## Obg-like ATPase 1 (FAP204), Chlamydomonas reinhardtii

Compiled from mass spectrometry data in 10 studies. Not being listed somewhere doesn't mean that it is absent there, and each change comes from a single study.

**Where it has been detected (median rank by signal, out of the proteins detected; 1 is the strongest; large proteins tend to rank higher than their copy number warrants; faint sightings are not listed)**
cultured cells | #540 of 1900 (8 studies, middle half 500 to 560)

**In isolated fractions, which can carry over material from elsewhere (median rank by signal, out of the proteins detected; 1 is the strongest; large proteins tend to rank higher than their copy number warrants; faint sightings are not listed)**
flagella, membrane and matrix | #120 of 560 (1 study)
cultured cells, extracellular vesicles | #340 of 1400 (1 study)